Proteome of pooled human liver biopsies by label-free ddaPASEF (1 to 471 of 2355)

Liver biopsy material from people was pooled, digested to tryptic peptides and analysed by data-dependent PASEF on a timsTOF instrument. The data serve to benchmark statistical methods that handle missing values in label-free proteomics, in a study set in the context of metabolic dysfunction-associated steatotic liver disease. The runs are repeated injections of the same pool, so they show what a liver sample contains rather than differences between people.

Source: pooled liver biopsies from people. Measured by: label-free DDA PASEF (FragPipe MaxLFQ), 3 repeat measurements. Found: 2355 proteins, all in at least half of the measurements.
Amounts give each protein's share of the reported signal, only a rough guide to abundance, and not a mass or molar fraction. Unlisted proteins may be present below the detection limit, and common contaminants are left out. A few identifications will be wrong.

ADH1B (All-trans-retinol dehydrogenase [NAD(+)] ADH1B): 3.9%; HBB (Hemoglobin subunit beta): 2%; ALDOB (Fructose-bisphosphate aldolase B): 1.8%; ACTB (Actin, cytoplasmic 1): 1.7%; ALB (Albumin): 1.6%; HBA1 (Hemoglobin subunit alpha): 1.5%; CPS1 (Carbamoyl-phosphate synthase [ammonia], mitochondrial): 1.4%; HMGCS2 (Hydroxymethylglutaryl-CoA synthase, mitochondrial): 1.2%; PEBP1 (Phosphatidylethanolamine-binding protein 1): 1.2%; IGKC (Immunoglobulin kappa constant): 1.1%; ALDH2 (Aldehyde dehydrogenase, mitochondrial): 1.1%; CES1 (Liver carboxylesterase 1): 1%; ADH4 (All-trans-retinol dehydrogenase [NAD(+)] ADH4): 0.99%; ADH1C (Alcohol dehydrogenase 1C): 0.99%; GAPDH (Glyceraldehyde-3-phosphate dehydrogenase): 0.98%; HBD (Hemoglobin subunit delta): 0.93%; ADH1A (Alcohol dehydrogenase 1A): 0.88%.
AGXT (Alanine--glyoxylate aminotransferase): 0.77%; SOD1 (Superoxide dismutase [Cu-Zn]): 0.76%; EPHX1 (Epoxide hydrolase 1): 0.76%; ALDH1A1 (Aldehyde dehydrogenase 1A1): 0.72%; ACAA2 (3-ketoacyl-CoA thiolase, mitochondrial): 0.65%; FBP1 (Fructose-1,6-bisphosphatase 1): 0.63%; SORD (Sorbitol dehydrogenase): 0.62%; GLUD1 (Glutamate dehydrogenase 1, mitochondrial): 0.62%; ACAT1 (Acetyl-CoA acetyltransferase, mitochondrial): 0.59%; NNT (NAD(P) transhydrogenase, mitochondrial): 0.54%; ENO1 (Alpha-enolase): 0.53%; IGHG1 (Immunoglobulin heavy constant gamma 1): 0.52%; PFN1 (Profilin-1): 0.5%; DCXR (L-xylulose reductase): 0.49%; FABP1 (Fatty acid-binding protein, liver): 0.47%; BHMT (Betaine--homocysteine S-methyltransferase 1): 0.46%; ATP5F1B (ATP synthase F(1) complex subunit beta, mitochondrial): 0.46%.
IGLC2 (Immunoglobulin lambda constant 2): 0.45%; HSPA5 (Endoplasmic reticulum chaperone BiP): 0.44%; KRT18 (Keratin, type I cytoskeletal 18): 0.43%; PPIA (Peptidyl-prolyl cis-trans isomerase A): 0.43%; UGT2B7 (UDP-glucuronosyltransferase 2B7): 0.43%; PCK2 (Phosphoenolpyruvate carboxykinase [GTP], mitochondrial): 0.4%; EEF1A1 (Elongation factor 1-alpha 1): 0.4%; ACAA1 (3-ketoacyl-CoA thiolase, peroxisomal): 0.38%; GRHPR (Glyoxylate reductase/hydroxypyruvate reductase): 0.38%; TUBA4A (Tubulin alpha-4A chain): 0.38%; CAT (Catalase): 0.37%; SHMT1 (Serine hydroxymethyltransferase, cytosolic): 0.37%; ASS1 (Argininosuccinate synthase): 0.36%; KRT8 (Keratin, type II cytoskeletal 8): 0.35%; ALDH4A1 (Delta-1-pyrroline-5-carboxylate dehydrogenase, mitochondrial): 0.35%; TST (Thiosulfate sulfurtransferase): 0.34%; RPS27A (Ubiquitin-ribosomal protein eS31 fusion protein): 0.34%.
H2BC12 (Histone H2B type 1-K): 0.33%; FTCD (Formimidoyltransferase-cyclodeaminase): 0.33%; ALDH6A1 (Methylmalonate-semialdehyde/malonate-semialdehyde dehydrogenase [acylating], mitochondrial): 0.32%; TUBA1C (Tubulin alpha-1C chain): 0.32%; ALDH1L1 (Cytosolic 10-formyltetrahydrofolate dehydrogenase): 0.31%; TUBB (Tubulin beta chain): 0.3%; ACSL1 (Long-chain-fatty-acid--CoA ligase 1): 0.3%; HSPD1 (60 kDa heat shock protein, mitochondrial): 0.29%; UGP2 (UTP--glucose-1-phosphate uridylyltransferase): 0.29%; MDH2 (Malate dehydrogenase, mitochondrial): 0.29%; GATM (Glycine amidinotransferase, mitochondrial): 0.29%; P4HB (Protein disulfide-isomerase): 0.28%; ETFA (Electron transfer flavoprotein subunit alpha, mitochondrial): 0.28%; PTGR1 (Prostaglandin reductase 1): 0.28%; IDH1 (Isocitrate dehydrogenase [NADP] cytoplasmic): 0.27%; SELENBP1 (Methanethiol oxidase): 0.27%; HSPA8 (Heat shock cognate 71 kDa protein): 0.27%.
CTSD (Cathepsin D): 0.27%; CYB5A (Cytochrome b5): 0.27%; TPI1 (Triosephosphate isomerase): 0.27%; GOT2 (Aspartate aminotransferase, mitochondrial): 0.27%; TKFC (Triokinase/FMN cyclase): 0.27%; SULT1A1 (Sulfotransferase 1A1): 0.26%; ARG1 (Arginase-1): 0.25%; GOT1 (Aspartate aminotransferase, cytoplasmic): 0.25%; PGM1 (Phosphoglucomutase-1): 0.25%; RIDA (2-iminobutanoate/2-iminopropanoate deaminase): 0.24%; ABAT (4-aminobutyrate aminotransferase, mitochondrial): 0.24%; H2AC20 (Histone H2A type 2-C): 0.24%; CBR1 (Carbonyl reductase [NADPH] 1): 0.24%; PYGL (Glycogen phosphorylase, liver form): 0.23%; EHHADH (Peroxisomal bifunctional enzyme): 0.23%; HSD17B4 (Peroxisomal multifunctional enzyme type 2): 0.23%; H1-2 (Histone H1.2): 0.22%.
PGK1 (Phosphoglycerate kinase 1): 0.22%; PRDX1 (Peroxiredoxin-1): 0.22%; DDT (D-dopachrome decarboxylase): 0.21%; HSPE1 (10 kDa heat shock protein, mitochondrial): 0.21%; MTHFD1 (C-1-tetrahydrofolate synthase, cytoplasmic): 0.21%; PRDX2 (Peroxiredoxin-2): 0.21%; HADHB (Trifunctional enzyme subunit beta, mitochondrial): 0.21%; PPIB (Peptidyl-prolyl cis-trans isomerase B): 0.21%; H3-3A (Histone H3.3): 0.21%; CA1 (Carbonic anhydrase 1): 0.21%; ATP5F1A (ATP synthase F(1) complex subunit alpha, mitochondrial): 0.21%; FASN (Fatty acid synthase): 0.2%; HSP90B1 (Endoplasmin): 0.2%; SLC25A3 (Solute carrier family 25 member 3): 0.2%; HADHA (Trifunctional enzyme subunit alpha, mitochondrial): 0.2%; ACSM2B (Acyl-coenzyme A synthetase ACSM2B, mitochondrial): 0.2%; PDIA3 (Protein disulfide-isomerase A3): 0.2%.
HSD17B10 (3-hydroxyacyl-CoA dehydrogenase type-2): 0.19%; SLC27A5 (Long-chain fatty acid transport protein 5): 0.19%; IGHG2 (Immunoglobulin heavy constant gamma 2): 0.19%; ADH6 (Alcohol dehydrogenase 6): 0.19%; GPI (Glucose-6-phosphate isomerase): 0.18%; SCP2 (Sterol carrier protein 2): 0.18%; FH (Fumarate hydratase, mitochondrial): 0.18%; TMT1A (Thiol S-methyltransferase TMT1A): 0.18%; GNMT (Glycine N-methyltransferase): 0.18%; PKLR (Pyruvate kinase PKLR): 0.18%; HSP90AA1 (Heat shock protein HSP 90-alpha): 0.18%; MAT1A (S-adenosylmethionine synthase isoform type-1): 0.18%; HADH (Hydroxyacyl-coenzyme A dehydrogenase, mitochondrial): 0.17%; ECHS1 (Enoyl-CoA hydratase, mitochondrial): 0.17%; MAOB (Amine oxidase [flavin-containing] B): 0.17%; ANXA6 (Annexin A6): 0.17%; TF (Serotransferrin): 0.17%.
BLVRB (Flavin reductase (NADPH)): 0.17%; CALR (Calreticulin): 0.17%; VIM (Vimentin): 0.17%; GSTA1 (Glutathione S-transferase A1): 0.17%; DECR1 (2,4-dienoyl-CoA reductase [(3E)-enoyl-CoA-producing], mitochondrial): 0.16%; FAH (Fumarylacetoacetase): 0.16%; ACTG1 (Actin, cytoplasmic 2): 0.16%; FMO3 (Flavin-containing monooxygenase 3): 0.16%; SLC25A5 (ADP/ATP translocase 2): 0.16%; AKR7A3 (Aldo-keto reductase family 7 member A3): 0.15%; ASL (Argininosuccinate lyase): 0.15%; DPYS (Dihydropyrimidinase): 0.15%; H2AZ1 (Histone H2A.Z): 0.15%; SLC25A13 (Electrogenic aspartate/glutamate antiporter SLC25A13, mitochondrial): 0.15%; C3 (Complement C3): 0.15%; ACADVL (Very long-chain specific acyl-CoA dehydrogenase, mitochondrial): 0.15%; ACADS (Short-chain specific acyl-CoA dehydrogenase, mitochondrial): 0.15%.
HPD (4-hydroxyphenylpyruvate dioxygenase): 0.15%; ACADSB (Short/branched chain specific acyl-CoA dehydrogenase, mitochondrial): 0.15%; UGT1A4 (UDP-glucuronosyltransferase 1A4): 0.15%; ECH1 (Delta(3,5)-Delta(2,4)-dienoyl-CoA isomerase, mitochondrial): 0.14%; H1-4 (Histone H1.4): 0.14%; NIT2 (Omega-amidase NIT2): 0.14%; ACY1 (Aminoacylase-1): 0.14%; IDH2 (Isocitrate dehydrogenase [NADP], mitochondrial): 0.14%; SOD2 (Superoxide dismutase [Mn], mitochondrial): 0.14%; PBLD (Phenazine biosynthesis-like domain-containing protein): 0.14%; HSPB1 (Heat shock protein beta-1): 0.14%; CA2 (Carbonic anhydrase 2): 0.14%; ALDH1B1 (Aldehyde dehydrogenase X, mitochondrial): 0.13%; RDH16 (Retinol dehydrogenase 16): 0.13%; CNDP2 (Cytosolic non-specific dipeptidase): 0.13%; LDHA (L-lactate dehydrogenase A chain): 0.13%; GPD1 (Glycerol-3-phosphate dehydrogenase [NAD(+)], cytoplasmic): 0.13%.
RPS14 (Small ribosomal subunit protein uS11): 0.13%; ALDH7A1 (Alpha-aminoadipic semialdehyde dehydrogenase): 0.13%; MPST (3-mercaptopyruvate sulfurtransferase): 0.13%; ACO1 (Cytoplasmic aconitate hydratase): 0.13%; ENO3 (Beta-enolase): 0.13%; TUBB4A (Tubulin beta-4A chain): 0.13%; AKR1C2 (Aldo-keto reductase family 1 member C2): 0.13%; TXN (Thioredoxin): 0.13%; MYH7 (Myosin-7): 0.12%; AIFM1 (Apoptosis-inducing factor 1, mitochondrial): 0.12%; HIBADH (3-hydroxyisobutyrate dehydrogenase, mitochondrial): 0.12%; CRYZ (Quinone oxidoreductase): 0.12%; NADK2 (NAD kinase 2, mitochondrial): 0.12%; BDH1 (D-beta-hydroxybutyrate dehydrogenase, mitochondrial): 0.12%; ADH5 (Alcohol dehydrogenase class-3): 0.12%; HSD17B13 (17-beta-hydroxysteroid dehydrogenase 13): 0.12%; AGL (Glycogen debranching enzyme): 0.12%.
MDH1 (Malate dehydrogenase, cytoplasmic): 0.12%; HSP90AB1 (Heat shock protein HSP 90-beta): 0.12%; PDIA4 (Protein disulfide-isomerase A4): 0.12%; HNRNPA2B1 (Heterogeneous nuclear ribonucleoproteins A2/B1): 0.12%; HAO1 (2-Hydroxyacid oxidase 1): 0.12%; ARHGDIA (Rho GDP-dissociation inhibitor 1): 0.12%; ACTN4 (Alpha-actinin-4): 0.11%; CYP2A6 (Cytochrome P450 2A6): 0.11%; QDPR (Dihydropteridine reductase): 0.11%; ACADM (Medium-chain specific acyl-CoA dehydrogenase, mitochondrial): 0.11%; FLNA (Filamin-A): 0.11%; MYH2 (Myosin-2): 0.11%; ALDH9A1 (4-trimethylaminobutyraldehyde dehydrogenase): 0.11%; AOX1 (Aldehyde oxidase): 0.11%; UGDH (UDP-glucose 6-dehydrogenase): 0.11%; RGN (Regucalcin): 0.11%; ALDH3A2 (Aldehyde dehydrogenase family 3 member A2): 0.11%.
CTSB (Cathepsin B): 0.11%; IGHA1 (Immunoglobulin heavy constant alpha 1): 0.11%; CYP2C9 (Cytochrome P450 2C9): 0.11%; CANX (Calnexin): 0.11%; HSPA9 (Stress-70 protein, mitochondrial): 0.11%; UGT2B15 (UDP-glucuronosyltransferase 2B15): 0.11%; COL1A1 (Collagen alpha-1(I) chain): 0.11%; MTTP (Microsomal triglyceride transfer protein large subunit): 0.11%; SUCLG1 (Succinate--CoA ligase [ADP/GDP-forming] subunit alpha, mitochondrial): 0.11%; GLDC (Glycine dehydrogenase (decarboxylating), mitochondrial): 0.11%; PRDX6 (Peroxiredoxin-6): 0.1%; PHGDH (D-3-phosphoglycerate dehydrogenase): 0.1%; CMBL (Carboxymethylenebutenolidase homolog): 0.1%; MT-CO2 (Cytochrome c oxidase subunit 2): 0.1%; UQCRC2 (Cytochrome b-c1 complex subunit 2, mitochondrial): 0.1%; TKT (Transketolase): 0.1%; ACAT2 (Acetyl-CoA acetyltransferase, cytosolic): 0.1%.
TGM2 (Protein-glutamine gamma-glutamyltransferase 2): 0.1%; ETFDH (Electron transfer flavoprotein-ubiquinone oxidoreductase, mitochondrial): 0.1%; GALK1 (Galactokinase): 0.1%; UPB1 (Beta-ureidopropionase): 0.1%; DHRS1 (Dehydrogenase/reductase SDR family member 1): 0.1%; HNRNPK (Heterogeneous nuclear ribonucleoprotein K): 0.099%; LAP3 (Cytosol aminopeptidase): 0.099%; CES2 (Cocaine esterase): 0.097%; PC (Pyruvate carboxylase, mitochondrial): 0.097%; SULT2A1 (Sulfotransferase 2A1): 0.094%; LGALS4 (Galectin-4): 0.093%; HSPA1A (Heat shock 70 kDa protein 1A): 0.092%; KHK (Ketohexokinase): 0.092%; AKR1C4 (Aldo-keto reductase family 1 member C4): 0.092%; TUFM (Elongation factor Tu, mitochondrial): 0.092%; SERPINA1 (Alpha-1-antitrypsin): 0.091%; STOM (Stomatin): 0.09%.
TPP1 (Tripeptidyl-peptidase 1): 0.089%; EEF2 (Elongation factor 2): 0.088%; LMNA (Prelamin-A/C): 0.087%; LGALS1 (Galectin-1): 0.087%; VDAC1 (Non-selective voltage-gated ion channel VDAC1): 0.087%; FGG (Fibrinogen gamma chain): 0.086%; BHMT2 (S-methylmethionine--homocysteine S-methyltransferase BHMT2): 0.086%; PECR (Peroxisomal trans-2-enoyl-CoA reductase): 0.086%; GBE1 (1,4-alpha-glucan-branching enzyme): 0.085%; ALDH5A1 (Succinate-semialdehyde dehydrogenase, mitochondrial): 0.085%; EBP (3-beta-hydroxysteroid-Delta(8),Delta(7)-isomerase): 0.085%; ALDH8A1 (2-aminomuconic semialdehyde dehydrogenase): 0.085%; EPHX2 (Bifunctional epoxide hydrolase 2): 0.084%; HGD (Homogentisate 1,2-dioxygenase): 0.084%; IGLL5 (Immunoglobulin lambda-like polypeptide 5): 0.084%; AGMAT (Guanidino acid hydrolase, mitochondrial): 0.084%; PON3 (Serum paraoxonase/lactonase 3): 0.084%.
ACO2 (Aconitate hydratase, mitochondrial): 0.083%; MAOA (Amine oxidase [flavin-containing] A): 0.082%; FLNB (Filamin-B): 0.082%; GPT (Alanine aminotransferase 1): 0.082%; FGB (Fibrinogen beta chain): 0.081%; PRDX3 (Thioredoxin-dependent peroxide reductase, mitochondrial): 0.081%; BAAT (Bile acid-CoA:amino acid N-acyltransferase): 0.081%; HP (Haptoglobin): 0.08%; ABHD14B (Putative protein-lysine deacylase ABHD14B): 0.08%; NDRG2 (Protein NDRG2): 0.08%; CYP2E1 (Cytochrome P450 2E1): 0.079%; MMUT (Methylmalonyl-CoA mutase, mitochondrial): 0.079%; MYH9 (Myosin-9): 0.079%; FTL (Ferritin light chain): 0.079%; SLC25A20 (Mitochondrial carnitine/acylcarnitine carrier protein): 0.079%; DMGDH (Dimethylglycine dehydrogenase, mitochondrial): 0.078%; BPHL (Serine hydrolase BPHL): 0.078%.
GANAB (Neutral alpha-glucosidase AB): 0.078%; RACK1 (Small ribosomal subunit protein RACK1): 0.077%; PON1 (Serum paraoxonase/arylesterase 1): 0.077%; CTH (Cystathionine gamma-lyase): 0.076%; ECI1 (Enoyl-CoA delta isomerase 1, mitochondrial): 0.075%; FGA (Fibrinogen alpha chain): 0.075%; RPSA (Small ribosomal subunit protein uS2): 0.075%; HSDL2 (Hydroxysteroid dehydrogenase-like protein 2): 0.075%; CKM (Creatine kinase M-type): 0.074%; CYP3A4 (Cytochrome P450 3A4): 0.074%; ALDOC (Fructose-bisphosphate aldolase C): 0.074%; SDHA (Succinate dehydrogenase [ubiquinone] flavoprotein subunit, mitochondrial): 0.073%; SLC25A1 (Tricarboxylate transport protein, mitochondrial): 0.072%; RPS2 (Small ribosomal subunit protein uS5): 0.072%; AHCY (Adenosylhomocysteinase): 0.072%; PGD (6-phosphogluconate dehydrogenase, decarboxylating): 0.071%; PCBP1 (Poly(rC)-binding protein 1): 0.071%.
UBA1 (Ubiquitin-like modifier-activating enzyme 1): 0.071%; EEF1G (Elongation factor 1-gamma): 0.071%; GATD3B (Putative glutamine amidotransferase-like class 1 domain-containing protein 3B, mitochondrial): 0.071%; AKR1D1 (Aldo-keto reductase family 1 member D1): 0.071%; ALDOA (Fructose-bisphosphate aldolase A): 0.07%; GCSH (Glycine cleavage system H protein, mitochondrial): 0.07%; HSD17B6 (17-beta-hydroxysteroid dehydrogenase type 6): 0.07%; PRKCSH (Glucosidase 2 subunit beta): 0.069%; PARK7 (Parkinson disease protein 7): 0.069%; HNRNPH1 (Heterogeneous nuclear ribonucleoprotein H): 0.068%; AKR1A1 (Aldo-keto reductase family 1 member A1): 0.068%; ESD (S-formylglutathione hydrolase): 0.068%; PDIA6 (Protein disulfide-isomerase A6): 0.068%; DLD (Dihydrolipoyl dehydrogenase, mitochondrial): 0.067%; CYP1A2 (Cytochrome P450 1A2): 0.067%; GSTO1 (Glutathione S-transferase omega-1): 0.067%; EIF5A (Eukaryotic translation initiation factor 5A-1): 0.066%.
CYP4F2 (Cytochrome P450 4F2): 0.066%; ECHDC2 (Enoyl-CoA hydratase domain-containing protein 2, mitochondrial): 0.066%; CYP2C8 (Cytochrome P450 2C8): 0.065%; ETFB (Electron transfer flavoprotein subunit beta): 0.064%; FMO5 (Flavin-containing monooxygenase 5): 0.064%; MYH14 (Myosin-14): 0.064%; CYB5R3 (NADH-cytochrome b5 reductase 3): 0.063%; SHMT2 (Serine hydroxymethyltransferase, mitochondrial): 0.063%; RPN1 (Dolichyl-diphosphooligosaccharide--protein glycosyltransferase subunit 1): 0.062%; PPIF (Peptidyl-prolyl cis-trans isomerase F, mitochondrial): 0.062%; TUBB2A (Tubulin beta-2A chain): 0.061%; SARDH (Sarcosine dehydrogenase, mitochondrial): 0.061%; MSN (Moesin): 0.061%; HMGCL (Hydroxymethylglutaryl-CoA lyase, mitochondrial): 0.06%; VCP (Transitional endoplasmic reticulum ATPase): 0.06%; PIPOX (Peroxisomal sarcosine oxidase): 0.059%; HSD17B11 (Estradiol 17-beta-dehydrogenase 11): 0.059%.
ALAD (Delta-aminolevulinic acid dehydratase): 0.059%; UGT2B4 (UDP-glucuronosyltransferase 2B4): 0.059%; MTCH2 (Mitochondrial carrier homolog 2): 0.058%; SLC25A11 (Mitochondrial 2-oxoglutarate/malate carrier protein): 0.058%; PSAT1 (Phosphoserine aminotransferase): 0.058%; PSMB1 (Proteasome subunit beta type-1): 0.058%; PLEC (Plectin): 0.058%; RPL18 (Large ribosomal subunit protein eL18): 0.057%; PFKL (ATP-dependent 6-phosphofructokinase, liver type): 0.057%; OTC (Ornithine transcarbamylase, mitochondrial): 0.057%; AHNAK (Neuroblast differentiation-associated protein AHNAK): 0.056%; CRYL1 (Lambda-crystallin homolog): 0.056%; ST13 (Hsc70-interacting protein): 0.056%; IVD (Isovaleryl-CoA dehydrogenase, mitochondrial): 0.055%; RPL7 (Large ribosomal subunit protein uL30): 0.055%; ACSM2A (Acyl-coenzyme A synthetase ACSM2A, mitochondrial): 0.055%; SPTBN1 (Spectrin beta chain, non-erythrocytic 1): 0.055%.
COL1A2 (Collagen alpha-2(I) chain): 0.055%; HAAO (3-hydroxyanthranilate 3,4-dioxygenase): 0.055%; AKR7A2 (Aflatoxin B1 aldehyde reductase member 2): 0.055%; RPL4 (Large ribosomal subunit protein uL4): 0.054%; GCDH (Glutaryl-CoA dehydrogenase, mitochondrial): 0.054%; UROC1 (Urocanate hydratase): 0.054%; ACOX2 (Peroxisomal acyl-coenzyme A oxidase 2): 0.053%; APMAP (Adipocyte plasma membrane-associated protein): 0.053%; A2M (Alpha-2-macroglobulin): 0.053%; SND1 (Staphylococcal nuclease domain-containing protein 1): 0.052%; RPL11 (Large ribosomal subunit protein uL5): 0.052%; SLC2A2 (Solute carrier family 2, facilitated glucose transporter member 2): 0.052%; HIBCH (3-hydroxyisobutyryl-CoA hydrolase, mitochondrial): 0.051%; RPLP0 (Large ribosomal subunit protein uL10): 0.051%; DDOST (Dolichyl-diphosphooligosaccharide--protein glycosyltransferase 48 kDa subunit): 0.051%; GDI2 (Rab GDP dissociation inhibitor beta): 0.05%; HNRNPU (Heterogeneous nuclear ribonucleoprotein U): 0.05%.
RPL8 (Large ribosomal subunit protein uL2): 0.05%; PEPD (Xaa-Pro dipeptidase): 0.049%; RPS4X (Small ribosomal subunit protein eS4, X isoform): 0.049%; HSD11B1 (11-beta-hydroxysteroid dehydrogenase 1): 0.049%; ACOT2 (Acyl-coenzyme A thioesterase 2, mitochondrial): 0.049%; HNRNPD (Heterogeneous nuclear ribonucleoprotein D0): 0.049%; SLC27A2 (Long-chain fatty acid transport protein 2): 0.049%; CRAT (Carnitine O-acetyltransferase): 0.049%; GALM (Galactose mutarotase): 0.048%; DLST (Dihydrolipoyllysine-residue succinyltransferase component of 2-oxoglutarate dehydrogenase complex, mitochondrial): 0.048%; ACTN1 (Alpha-actinin-1): 0.048%; IGHM (Immunoglobulin heavy constant mu): 0.048%; ATP5F1D (ATP synthase F(1) complex subunit delta, mitochondrial): 0.048%; LMAN1 (Protein ERGIC-53): 0.048%; C4A (Complement C4-A): 0.048%; RPL22 (Large ribosomal subunit protein eL22): 0.047%; CPT2 (Carnitine O-palmitoyltransferase 2, mitochondrial): 0.047%.
RRBP1 (Ribosome-binding protein 1): 0.047%; UQCRC1 (Cytochrome b-c1 complex subunit 1, mitochondrial): 0.047%; CLTC (Clathrin heavy chain 1): 0.047%; NQO2 (Ribosyldihydronicotinamide dehydrogenase [quinone]): 0.047%; RPS20 (Small ribosomal subunit protein uS10): 0.046%; CCT5 (T-complex protein 1 subunit epsilon): 0.046%; IQGAP2 (Ras GTPase-activating-like protein IQGAP2): 0.046%; MYL6 (Myosin light polypeptide 6): 0.046%; RPS8 (Small ribosomal subunit protein eS8): 0.046%; H3-7 (Histone H3-7): 0.046%; GLYAT (Glycine N-acyltransferase): 0.046%; HPX (Hemopexin): 0.046%; SDHB (Succinate dehydrogenase [ubiquinone] iron-sulfur subunit, mitochondrial): 0.046%; RPL29 (Large ribosomal subunit protein eL29): 0.046%; NAPRT (Nicotinate phosphoribosyltransferase): 0.045%; C11orf54 (Ester hydrolase C11orf54): 0.045%; LASP1 (LIM and SH3 domain protein 1): 0.045%.
PSMA6 (Proteasome subunit alpha type-6): 0.045%; PDLIM1 (PDZ and LIM domain protein 1): 0.044%; NDUFS1 (NADH-ubiquinone oxidoreductase 75 kDa subunit, mitochondrial): 0.044%; ACSL5 (Long-chain-fatty-acid--CoA ligase 5): 0.044%; SEC14L2 (SEC14-like protein 2): 0.044%; QPRT (Nicotinate-nucleotide pyrophosphorylase [carboxylating]): 0.044%; COL6A3 (Collagen alpha-3(VI) chain): 0.044%; H2BC11 (Histone H2B type 1-J): 0.043%; SLC4A1 (Band 3 anion transport protein): 0.043%; SIRT5 (NAD-dependent protein deacylase sirtuin-5, mitochondrial): 0.043%; PGRMC1 (Membrane-associated progesterone receptor component 1): 0.043%; TXNDC5 (Thioredoxin domain-containing protein 5): 0.043%; PCCA (Propionyl-CoA carboxylase alpha chain, mitochondrial): 0.042%; RPL6 (Large ribosomal subunit protein eL6): 0.042%; MCCC1 (Methylcrotonoyl-CoA carboxylase subunit alpha, mitochondrial): 0.042%; RPL19 (Large ribosomal subunit protein eL19): 0.042%; COL6A1 (Collagen alpha-1(VI) chain): 0.042%.
HAGH (Hydroxyacylglutathione hydrolase, mitochondrial): 0.042%; PGAM1 (Phosphoglycerate mutase 1): 0.042%; CARHSP1 (Calcium-regulated heat-stable protein 1): 0.042%; THNSL1 (Threonine synthase-like 1): 0.042%; PNP (Purine nucleoside phosphorylase): 0.042%; CAP1 (Adenylyl cyclase-associated protein 1): 0.041%; ECI2 (Enoyl-CoA delta isomerase 2): 0.041%; H1-0 (Histone H1.0): 0.041%; RPN2 (Dolichyl-diphosphooligosaccharide--protein glycosyltransferase subunit 2): 0.041%; PRDX4 (Peroxiredoxin-4): 0.041%; CA3 (Carbonic anhydrase 3): 0.041%; SLC25A10 (Mitochondrial dicarboxylate carrier): 0.041%; SPTAN1 (Spectrin alpha chain, non-erythrocytic 1): 0.041%; COX4I1 (Cytochrome c oxidase subunit 4 isoform 1, mitochondrial): 0.041%; DHCR7 (7-dehydrocholesterol reductase): 0.04%; APEH (Acylamino-acid-releasing enzyme): 0.04%; COPA (Coatomer subunit alpha): 0.04%.
RPS3 (Small ribosomal subunit protein uS3): 0.04%; CBS (Cystathionine beta-synthase): 0.04%; RPS6 (Small ribosomal subunit protein eS6): 0.04%; PGRMC2 (Membrane-associated progesterone receptor component 2): 0.04%; HNRNPF (Heterogeneous nuclear ribonucleoprotein F): 0.04%; IMMT (MICOS complex subunit MIC60): 0.04%; HOGA1 (4-hydroxy-2-oxoglutarate aldolase, mitochondrial): 0.04%; UGT2B10 (UDP-glucuronosyltransferase 2B10): 0.04%; H1-5 (Histone H1.5): 0.039%; SRSF3 (Serine/arginine-rich splicing factor 3): 0.039%; RPL3 (Large ribosomal subunit protein uL3): 0.039%; GPX1 (Glutathione peroxidase 1): 0.039%; PTBP1 (Polypyrimidine tract-binding protein 1): 0.039%; POR (NADPH--cytochrome P450 reductase): 0.039%; MTARC2 (Mitochondrial amidoxime reducing component 2): 0.039%; FTH1 (Ferritin heavy chain): 0.039%; LDHB (L-lactate dehydrogenase B chain): 0.039%.
ACOX1 (Peroxisomal acyl-coenzyme A oxidase 1): 0.038%; SFXN1 (Sideroflexin-1): 0.038%; ATIC (Bifunctional purine biosynthesis protein ATIC): 0.038%; GYS2 (Glycogen [starch] synthase, liver): 0.038%; RAB1A (Ras-related protein Rab-1A): 0.038%; PCCB (Propionyl-CoA carboxylase beta chain, mitochondrial): 0.038%; SCCPDH (Saccharopine dehydrogenase-like oxidoreductase): 0.038%; GSTM1 (Glutathione S-transferase Mu 1): 0.038%; NIPSNAP1 (Protein NipSnap homolog 1): 0.037%; ASPDH (Aspartate dehydrogenase domain-containing protein): 0.037%; PHB2 (Prohibitin-2): 0.037%; MACROH2A1 (Core histone macro-H2A.1): 0.037%; YWHAE (14-3-3 protein epsilon): 0.037%; PABPC1 (Polyadenylate-binding protein 1): 0.037%; RPS27 (Small ribosomal subunit protein eS27): 0.037%; APOB (Apolipoprotein B-100): 0.037%; CYP2D6 (Cytochrome P450 2D6): 0.037%.
LSS (Lanosterol synthase): 0.037%; SUCLG2 (Succinate--CoA ligase [GDP-forming] subunit beta, mitochondrial): 0.036%; MT1X (Metallothionein-1X): 0.036%; SERPINA3 (Alpha-1-antichymotrypsin): 0.036%; CTSZ (Cathepsin Z): 0.036%; ATP1A1 (Sodium/potassium-transporting ATPase subunit alpha-1): 0.036%; HSD17B8 ((3R)-3-hydroxyacyl-CoA dehydrogenase): 0.036%; MLEC (Malectin): 0.035%; HNRNPA3 (Heterogeneous nuclear ribonucleoprotein A3): 0.035%; FAHD2A (Oxaloacetate tautomerase FAHD2A, mitochondrial): 0.035%; ACSS2 (Acetyl-coenzyme A synthetase, cytoplasmic): 0.035%; TLN1 (Talin-1): 0.034%; ARF3 (ADP-ribosylation factor 3): 0.034%; HEBP1 (Heme-binding protein 1): 0.034%; PPCS (Phosphopantothenate--cysteine ligase): 0.034%; SQOR (Sulfide:quinone oxidoreductase, mitochondrial): 0.034%; ANXA4 (Annexin A4): 0.034%.
PNPO (Pyridoxine-5'-phosphate oxidase): 0.034%; EIF6 (Eukaryotic translation initiation factor 6): 0.034%; HINT1 (Adenosine 5'-monophosphoramidase HINT1): 0.034%; CUL3 (Cullin-3): 0.034%; NPM1 (Nucleophosmin): 0.034%; STBD1 (Starch-binding domain-containing protein 1): 0.034%; IGKV2-28 (Immunoglobulin kappa variable 2-28): 0.033%; APCS (Serum amyloid P-component): 0.033%; NME2 (Nucleoside diphosphate kinase B): 0.033%; CYP4A11 (Cytochrome P450 4A11): 0.033%; EIF4A1 (Eukaryotic initiation factor 4A-I): 0.033%; ACSF2 (Medium-chain acyl-CoA ligase ACSF2, mitochondrial): 0.033%.

Hepatocyte metabolism dominates the top of the list: alcohol dehydrogenases (ADH1A, ADH1B, ADH1C, ADH4), the urea-cycle enzymes CPS1 and ASS1, fructose metabolism and gluconeogenesis (ALDOB, FBP1, PCK2), ketogenesis (HMGCS2) and fatty-acid oxidation (ACAA1, ACAA2). Hemoglobin chains and immunoglobulins rank highly because liver tissue holds a lot of blood. Values are each protein's share of the total measured intensity, not absolute amounts.